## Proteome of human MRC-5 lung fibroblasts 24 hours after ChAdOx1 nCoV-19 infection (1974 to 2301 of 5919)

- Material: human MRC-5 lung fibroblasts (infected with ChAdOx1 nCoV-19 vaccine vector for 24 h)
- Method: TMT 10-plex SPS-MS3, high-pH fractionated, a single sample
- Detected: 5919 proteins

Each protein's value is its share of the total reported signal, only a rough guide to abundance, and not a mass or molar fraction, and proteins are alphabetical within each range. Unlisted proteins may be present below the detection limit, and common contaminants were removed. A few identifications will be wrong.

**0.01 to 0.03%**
gene name	accession	protein
ABRAXAS2	Q15018	BRISC complex subunit Abraxas 2
ACBD6	Q9BR61	Acyl-CoA-binding domain-containing protein 6
ACOX1	Q15067	Peroxisomal acyl-coenzyme A oxidase 1
ACP1	P24666	Low molecular weight phosphotyrosine protein phosphatase
ACSF2	Q96CM8	Medium-chain acyl-CoA ligase ACSF2, mitochondrial
ADPGK	Q9BRR6	ADP-dependent glucokinase
AGPAT3	Q9NRZ7	1-acyl-sn-glycerol-3-phosphate acyltransferase gamma
AKR7A2	O43488	Aflatoxin B1 aldehyde reductase member 2
AKT2	P31751	RAC-beta serine/threonine-protein kinase
ALDH16A1	Q8IZ83	Aldehyde dehydrogenase family 16 member A1
ALDH6A1	Q02252	Methylmalonate-semialdehyde/malonate-semialdehyde dehydrogenase [acylating], mitochondrial
ALG5	Q9Y673	Dolichyl-phosphate beta-glucosyltransferase
ANO6	Q4KMQ2	Anoctamin-6
APPL1	Q9UKG1	DCC-interacting protein 13-alpha
APRT	P07741	Adenine phosphoribosyltransferase
ARAP1	Q96P48	Arf-GAP with Rho-GAP domain, ANK repeat and PH domain-containing protein 1
ARF6	P62330	ADP-ribosylation factor 6
ARHGEF11	O15085	Rho guanine nucleotide exchange factor 11
ARMCX1	Q9P291	Armadillo repeat-containing X-linked protein 1
ASH2L	Q9UBL3	Set1/Ash2 histone methyltransferase complex subunit ASH2
ASPSCR1	Q9BZE9	Tether containing UBX domain for GLUT4
ATE1	O95260	Arginyl-tRNA--protein transferase 1
ATG4B	Q9Y4P1	Cysteine protease ATG4B
ATM	Q13315	Serine-protein kinase ATM
ATP6V1D	Q9Y5K8	V-type proton ATPase subunit D
ATP9A	O75110	Probable phospholipid-transporting ATPase IIA
BCAS2	O75934	Pre-mRNA-splicing factor SPF27
BTF3L4	Q96K17	Transcription factor BTF3 homolog 4
CADM1	Q9BY67	Cell adhesion molecule 1
CAVIN2	O95810	Caveolae-associated protein 2
CBL	P22681	E3 ubiquitin-protein ligase CBL
CBX1	P83916	Chromobox protein homolog 1
CBX5	P45973	Chromobox protein homolog 5
CCDC93	Q567U6	Coiled-coil domain-containing protein 93
CCZ1	P86791	Vacuolar fusion protein CCZ1 homolog
CD46	P15529	Membrane cofactor protein
CDC16	Q13042	Cell division cycle protein 16 homolog
CDC42EP1	Q00587	Cdc42 effector protein 1
CDC73	Q6P1J9	Parafibromin
CDH2	P19022	Cadherin-2
CDIPT	O14735	CDP-diacylglycerol--inositol 3-phosphatidyltransferase
CDKN2AIP	Q9NXV6	CDKN2A-interacting protein
CEBPZ	Q03701	CCAAT/enhancer-binding protein zeta
CERT1	Q9Y5P4	Ceramide transfer protein
CETN2	P41208	Centrin-2
CHAMP1	Q96JM3	Chromosome alignment-maintaining phosphoprotein 1
CHMP2B	Q9UQN3	Charged multivesicular body protein 2b
CIAO1	O76071	Probable cytosolic iron-sulfur protein assembly protein CIAO1
COG1	Q8WTW3	Conserved oligomeric Golgi complex subunit 1
COG7	P83436	Conserved oligomeric Golgi complex subunit 7
CPSF7	Q8N684	Cleavage and polyadenylation specificity factor subunit 7
CSNK2A2	P19784	Casein kinase II subunit alpha'
CTBP2	P56545	C-terminal-binding protein 2
CYP51A1	Q16850	Lanosterol 14-alpha demethylase
CZIB	Q9NWV4	CXXC motif containing zinc binding protein
DAP3	P51398	Small ribosomal subunit protein mS29
DCUN1D1	Q96GG9	DCN1-like protein 1
DDX18	Q9NVP1	ATP-dependent RNA helicase DDX18
DDX3Y	O15523	ATP-dependent RNA helicase DDX3Y
DDX54	Q8TDD1	ATP-dependent RNA helicase DDX54
DECR2	Q9NUI1	Peroxisomal 2,4-dienoyl-CoA reductase [(3E)-enoyl-CoA-producing]
DENND2B	P78524	DENN domain-containing protein 2B
DHRS4	Q9BTZ2	Dehydrogenase/reductase SDR family member 4
DHX30	Q7L2E3	ATP-dependent RNA helicase DHX30
DMXL2	Q8TDJ6	DmX-like protein 2
DNAJB2	P25686	DnaJ homolog subfamily B member 2
DNAJC11	Q9NVH1	DnaJ homolog subfamily C member 11
DNAJC5	Q9H3Z4	DnaJ homolog subfamily C member 5
DNMT1	P26358	DNA (cytosine-5)-methyltransferase 1
DOCK5	Q9H7D0	Dedicator of cytokinesis protein 5
DOCK6	Q96HP0	Dedicator of cytokinesis protein 6
DTX3L	Q8TDB6	E3 ubiquitin-protein ligase DTX3L
ECH1	Q13011	Delta(3,5)-Delta(2,4)-dienoyl-CoA isomerase, mitochondrial
ECI2	O75521	Enoyl-CoA delta isomerase 2
EDC3	Q96F86	Enhancer of mRNA-decapping protein 3
EGLN1	Q9GZT9	Egl nine homolog 1
EIF1AX	P47813	Eukaryotic translation initiation factor 1A, X-chromosomal
EIF3K	Q9UBQ5	Eukaryotic translation initiation factor 3 subunit K
ELAC2	Q9BQ52	Zinc phosphodiesterase ELAC protein 2
ELOB	Q15370	Elongin-B
EMC2	Q15006	ER membrane protein complex subunit 2
ENO2	P09104	Gamma-enolase
EPB41L5	Q9HCM4	Band 4.1-like protein 5
EPM2AIP1	Q7L775	EPM2A-interacting protein 1
ERGIC1	Q969X5	Endoplasmic reticulum-Golgi intermediate compartment protein 1
ETHE1	O95571	Persulfide dioxygenase ETHE1, mitochondrial
EVI5L	Q96CN4	EVI5-like protein
FABP5	Q01469	Fatty acid-binding protein 5
FAF1	Q9UNN5	FAS-associated factor 1
FAF2	Q96CS3	FAS-associated factor 2
FBXL18	Q96ME1	F-box/LRR-repeat protein 18
FBXO22	Q8NEZ5	F-box only protein 22
FECH	P22830	Ferrochelatase, mitochondrial
FHOD1	Q9Y613	FH1/FH2 domain-containing protein 1
FIP1L1	Q6UN15	Pre-mRNA 3'-end-processing factor FIP1
FMN2	Q9NZ56	Formin-2
FMNL3	Q8IVF7	Formin-like protein 3
FRMD6	Q96NE9	FERM domain-containing protein 6
GALK1	P51570	Galactokinase
GALM	Q96C23	Galactose mutarotase
GALNT7	Q86SF2	N-acetylgalactosaminyltransferase 7
GCLM	P48507	Glutamate--cysteine ligase regulatory subunit
GET3	O43681	ATPase GET3
GFUS	Q13630	GDP-L-fucose synthase
GGCX	P38435	Vitamin K-dependent gamma-carboxylase
GK	P32189	Glycerol kinase
GNPNAT1	Q96EK6	Glucosamine 6-phosphate N-acetyltransferase
GOLM2	Q6P4E1	Protein GOLM2
GPC4	O75487	Glypican-4
GRSF1	Q12849	G-rich sequence factor 1
GSDME	O60443	Gasdermin-E
GTPBP10	A4D1E9	GTP-binding protein 10
HEATR3	Q7Z4Q2	HEAT repeat-containing protein 3
HECTD3	Q5T447	E3 ubiquitin-protein ligase HECTD3
HERC2	O95714	E3 ubiquitin-protein ligase HERC2
HIP1R	O75146	Huntingtin-interacting protein 1-related protein
HLA-B	P01889	HLA class I histocompatibility antigen, B alpha chain
HMGCL	P35914	Hydroxymethylglutaryl-CoA lyase, mitochondrial
HNRNPA3	P51991	Heterogeneous nuclear ribonucleoprotein A3
HPS3	Q969F9	BLOC-2 complex member HPS3
HSD17B11	Q8NBQ5	Estradiol 17-beta-dehydrogenase 11
HSPA13	P48723	Heat shock 70 kDa protein 13
HSPA14	Q0VDF9	Heat shock 70 kDa protein 14
IAH1	Q2TAA2	Isoamyl acetate-hydrolyzing esterase 1 homolog
IDH3A	P50213	Isocitrate dehydrogenase [NAD] subunit alpha, mitochondrial
ILVBL	A1L0T0	2-hydroxyacyl-CoA lyase 2
IPO11	Q9UI26	Importin-11
IRGQ	Q8WZA9	Immunity-related GTPase family Q protein
ITPRID2	P28290	Protein ITPRID2
JAM3	Q9BX67	Junctional adhesion molecule C
KIF3B	O15066	Kinesin-like protein KIF3B
KIRREL1	Q96J84	Kin of IRRE-like protein 1
KPNA1	P52294	Importin subunit alpha-5
LACTB	P83111	Serine beta-lactamase-like protein LACTB, mitochondrial
LACTB2	Q53H82	Endoribonuclease LACTB2
LANCL1	O43813	Glutathione S-transferase LANCL1
LANCL2	Q9NS86	LanC-like protein 2
LARP4	Q71RC2	La-related protein 4
LBR	Q14739	Delta(14)-sterol reductase LBR
LCMT1	Q9UIC8	Leucine carboxyl methyltransferase 1
LNPEP	Q9UIQ6	Leucyl-cystinyl aminopeptidase
LPIN1	Q14693	Phosphatidate phosphatase LPIN1
LRCH4	O75427	Leucine-rich repeat and calponin homology domain-containing protein 4
LRRC17	Q8N6Y2	Leucine-rich repeat-containing protein 17
LRRC8C	Q8TDW0	Volume-regulated anion channel subunit LRRC8C
LSM14B	Q9BX40	Protein LSM14 homolog B
M6PR	P20645	Cation-dependent mannose-6-phosphate receptor
MACROH2A2	Q9P0M6	Core histone macro-H2A.2
MALT1	Q9UDY8	Mucosa-associated lymphoid tissue lymphoma translocation protein 1
MAN1B1	Q9UKM7	Endoplasmic reticulum mannosyl-oligosaccharide 1,2-alpha-mannosidase
MAN2B2	Q9Y2E5	Epididymis-specific alpha-mannosidase
MAP3K20	Q9NYL2	Mitogen-activated protein kinase kinase kinase 20
MAPK9	P45984	Mitogen-activated protein kinase 9
MAPRE3	Q9UPY8	Microtubule-associated protein RP/EB family member 3
MARCKSL1	P49006	MARCKS-related protein
MAVS	Q7Z434	Mitochondrial antiviral-signaling protein
MFN2	O95140	Mitofusin-2
MICAL3	Q7RTP6	[F-actin]-monooxygenase MICAL3
MKRN2	Q9H000	E3 ubiquitin-protein ligase makorin-2
MMUT	P22033	Methylmalonyl-CoA mutase, mitochondrial
MPDU1	O75352	Mannose-P-dolichol utilization defect 1 protein
MRPL1	Q9BYD6	Large ribosomal subunit protein uL1m
MRPL15	Q9P015	Large ribosomal subunit protein uL15m
MRPL2	Q5T653	Large ribosomal subunit protein uL2m
MRPL27	Q9P0M9	Large ribosomal subunit protein bL27m
MRPL40	Q9NQ50	Large ribosomal subunit protein mL40
MRPL47	Q9HD33	Large ribosomal subunit protein uL29m
MRTO4	Q9UKD2	mRNA turnover protein 4 homolog
MSI2	Q96DH6	RNA-binding protein Musashi homolog 2
MT-CO2	P00403	Cytochrome c oxidase subunit 2
MTCH1	Q9NZJ7	Mitochondrial carrier homolog 1
MVD	P53602	Diphosphomevalonate decarboxylase
NAGA	P17050	Alpha-N-acetylgalactosaminidase
NAGLU	P54802	Alpha-N-acetylglucosaminidase
NAV3	Q8IVL0	Neuron navigator 3
NCAPD2	Q15021	Condensin complex subunit 1
NCOA5	Q9HCD5	Nuclear receptor coactivator 5
NDRG1	Q92597	Protein NDRG1
NDUFS2	O75306	NADH dehydrogenase [ubiquinone] iron-sulfur protein 2, mitochondrial
NDUFS8	O00217	NADH dehydrogenase [ubiquinone] iron-sulfur protein 8, mitochondrial
NEDD4	P46934	E3 ubiquitin-protein ligase NEDD4
NENF	Q9UMX5	Neudesin
NIPSNAP1	Q9BPW8	Protein NipSnap homolog 1
NISCH	Q9Y2I1	Nischarin
NIT1	Q86X76	Deaminated glutathione amidase
NTPCR	Q9BSD7	Cancer-related nucleoside-triphosphatase
NUDT11	Q96G61	Diphosphoinositol polyphosphate phosphohydrolase 3-beta
NUMBL	Q9Y6R0	Numb-like protein
NUP188	Q5SRE5	Nucleoporin NUP188
NUP50	Q9UKX7	Nuclear pore complex protein Nup50
NUP58	Q9BVL2	Nucleoporin p58/p45
NXF1	Q9UBU9	Nuclear RNA export factor 1
ODR4	Q5SWX8	Protein odr-4 homolog
OSBPL5	Q9H0X9	Oxysterol-binding protein-related protein 5
OXR1	Q8N573	Oxidation resistance protein 1
PAF1	Q8N7H5	RNA polymerase II-associated factor 1 homolog
PARD3	Q8TEW0	Partitioning defective 3 homolog
PAWR	Q96IZ0	PRKC apoptosis WT1 regulator protein
PCID2	Q5JVF3	PCI domain-containing protein 2
PCOLCE	Q15113	Procollagen C-endopeptidase enhancer 1
PDCD6	O75340	Programmed cell death protein 6
PDE4DIP	Q5VU43	Myomegalin
PDPR	Q8NCN5	Pyruvate dehydrogenase phosphatase regulatory subunit, mitochondrial
PDXK	O00764	Pyridoxal kinase
PES1	O00541	Pescadillo homolog
PEX11B	O96011	Peroxisomal membrane protein 11B
PGK2	P07205	Phosphoglycerate kinase 2
PIEZO1	Q92508	Piezo-type mechanosensitive ion channel component 1
PIGS	Q96S52	GPI-anchor transamidase component PIGS
PIN1	Q13526	Peptidyl-prolyl cis-trans isomerase NIMA-interacting 1
PLAT	P00750	Tissue-type plasminogen activator
PLAU	P00749	Urokinase-type plasminogen activator
PLCB1	Q9NQ66	1-phosphatidylinositol 4,5-bisphosphate phosphodiesterase beta-1
PLCD1	P51178	1-phosphatidylinositol 4,5-bisphosphate phosphodiesterase delta-1
PLEKHO2	Q8TD55	Pleckstrin homology domain-containing family O member 2
PLPBP	O94903	Pyridoxal phosphate homeostasis protein
PNPT1	Q8TCS8	Polyribonucleotide nucleotidyltransferase 1, mitochondrial
PPM1A	P35813	Protein phosphatase 1A
PREB	Q9HCU5	Guanine nucleotide-exchange factor SEC12
PRPSAP1	Q14558	Phosphoribosyl pyrophosphate synthase-associated protein 1
PRPSAP2	O60256	Phosphoribosyl pyrophosphate synthase-associated protein 2
PTGES2	Q9H7Z7	Prostaglandin E synthase 2
PTPN9	P43378	Tyrosine-protein phosphatase non-receptor type 9
PURA	Q00577	Transcriptional activator protein Pur-alpha
PYM1	Q9BRP8	Partner of Y14 and mago
QPRT	Q15274	Nicotinate-nucleotide pyrophosphorylase [carboxylating]
RAB13	P51153	Ras-related protein Rab-13
RAB21	Q9UL25	Ras-related protein Rab-21
RAB43	Q86YS6	Ras-related protein Rab-43
RAD21	O60216	Double-strand-break repair protein rad21 homolog
RAF1	P04049	RAF proto-oncogene serine/threonine-protein kinase
RALA	P11233	Ras-related protein Ral-A
RALBP1	Q15311	RalA-binding protein 1
RBBP6	Q7Z6E9	E3 ubiquitin-protein ligase RBBP6
RBM10	P98175	RNA-binding protein 10
RBM4	Q9BWF3	RNA-binding protein 4
RCC1	P18754	Regulator of chromosome condensation
RER1	O15258	Protein RER1
RGS10	O43665	Regulator of G-protein signaling 10
RHOT1	Q8IXI2	Mitochondrial Rho GTPase 1
RHOT2	Q8IXI1	Mitochondrial Rho GTPase 2
RIN1	Q13671	Ras and Rab interactor 1
RIN2	Q8WYP3	Ras and Rab interactor 2
RND3	P61587	Rho-related GTP-binding protein RhoE
RNF14	Q9UBS8	E3 ubiquitin-protein ligase RNF14
RP2	O75695	Protein XRP2
RPS26	P62854	Small ribosomal subunit protein eS26
RPS27	P42677	Small ribosomal subunit protein eS27
RPS4Y1	P22090	Small ribosomal subunit protein eS4, Y isoform 1
RPTOR	Q8N122	Regulatory-associated protein of mTOR
RRAGA	Q7L523	Ras-related GTP-binding protein A
RUSF1	Q96GQ5	RUS family member 1
SAMD4A	Q9UPU9	Protein Smaug homolog 1
SAMD4B	Q5PRF9	Protein Smaug homolog 2
SAMD9	Q5K651	Sterile alpha motif domain-containing protein 9
SCAMP3	O14828	Secretory carrier-associated membrane protein 3
SCFD2	Q8WU76	Sec1 family domain-containing protein 2
SCPEP1	Q9HB40	Retinoid-inducible serine carboxypeptidase
SEC11A	P67812	Signal peptidase complex catalytic subunit SEC11A
SEC62	Q99442	Translocation protein SEC62
SEPTIN5	Q99719	Septin-5
SERPINB2	P05120	Plasminogen activator inhibitor 2
SIAE	Q9HAT2	Sialate O-acetylesterase
SIN3A	Q96ST3	Paired amphipathic helix protein Sin3a
SLC14A1	Q13336	Urea transporter 1
SLC38A2	Q96QD8	Sodium-coupled neutral amino acid symporter 2
SMARCC1	Q92922	SWI/SNF complex subunit SMARCC1
SMC2	O95347	Structural maintenance of chromosomes protein 2
SMG1	Q96Q15	Serine/threonine-protein kinase SMG1
SNRNP40	Q96DI7	U5 small nuclear ribonucleoprotein 40 kDa protein
SORD	Q00796	Sorbitol dehydrogenase
SPRYD7	Q5W111	SPRY domain-containing protein 7
SPTLC1	O15269	Serine palmitoyltransferase 1
SPTLC2	O15270	Serine palmitoyltransferase 2
SRP14	P37108	Signal recognition particle 14 kDa protein
SRP9	P49458	Signal recognition particle 9 kDa protein
STAG2	Q8N3U4	Cohesin subunit SA-2
STAT2	P52630	Signal transducer and activator of transcription 2
STBD1	O95210	Starch-binding domain-containing protein 1
STING1	Q86WV6	Stimulator of interferon genes protein
STK24	Q9Y6E0	Serine/threonine-protein kinase 24
STK38	Q15208	Serine/threonine-protein kinase 38
STK4	Q13043	Serine/threonine-protein kinase 4
STRN3	Q13033	Striatin-3
SUN2	Q9UH99	SUN domain-containing protein 2
SYMPK	Q92797	Symplekin
SYNJ2	O15056	Synaptojanin-2
TAOK1	Q7L7X3	Serine/threonine-protein kinase TAO1
TBC1D5	Q92609	TBC1 domain family member 5
TBCE	Q15813	Tubulin-specific chaperone E
THOC5	Q13769	THO complex subunit 5
THYN1	Q9P016	Thymocyte nuclear protein 1
TIGAR	Q9NQ88	Fructose-2,6-bisphosphatase TIGAR
TIMP2	P16035	Metalloproteinase inhibitor 2
TIPRL	O75663	TIP41-like protein
TMED4	Q7Z7H5	Transmembrane emp24 domain-containing protein 4
TMEM165	Q9HC07	Putative divalent cation/proton antiporter TMEM165
TMPO	P42167	Lamina-associated polypeptide 2, isoforms beta/gamma
TMX1	Q9H3N1	Thioredoxin-related transmembrane protein 1
TMX2	Q9Y320	Thioredoxin-related transmembrane protein 2
TNFRSF11B	O00300	Tumor necrosis factor receptor superfamily member 11B
TOP2A	P11388	DNA topoisomerase 2-alpha
TRAPPC11	Q7Z392	Trafficking protein particle complex subunit 11
TRHDE	Q9UKU6	Thyrotropin-releasing hormone-degrading ectoenzyme
TRIM21	P19474	E3 ubiquitin-protein ligase TRIM21
TRIM22	Q8IYM9	E3 ubiquitin-protein ligase TRIM22
TRIM3	O75382	Tripartite motif-containing protein 3
TSC22D2	O75157	TSC22 domain family protein 2
TSNAX	Q99598	Translin-associated protein X
TTC17	Q96AE7	Tetratricopeptide repeat protein 17
TUT7	Q5VYS8	Terminal uridylyltransferase 7
TXNDC17	Q9BRA2	Thioredoxin domain-containing protein 17
UBE2Q1	Q7Z7E8	Ubiquitin-conjugating enzyme E2 Q1
UBL5	Q9BZL1	Ubiquitin-like protein 5
UBR3	Q6ZT12	E3 ubiquitin-protein ligase UBR3
UBXN1	Q04323	UBX domain-containing protein 1
UCHL3	P15374	Ubiquitin carboxyl-terminal hydrolase isozyme L3
UFM1	P61960	Ubiquitin-fold modifier 1
USP11	P51784	Ubiquitin carboxyl-terminal hydrolase 11
VCAM1	P19320	Vascular cell adhesion protein 1
VCAN	P13611	Versican core protein
VPS33B	Q9H267	Vacuolar protein sorting-associated protein 33B
VPS8	Q8N3P4	Vacuolar protein sorting-associated protein 8 homolog
WDR7	Q9Y4E6	WD repeat-containing protein 7
XPO5	Q9HAV4	Exportin-5
XRCC1	P18887	DNA repair protein XRCC1
ZNFX1	Q9P2E3	NFX1-type zinc finger-containing protein 1
ZNG1B	Q8IUF1	Zinc-regulated GTPase metalloprotein activator 1B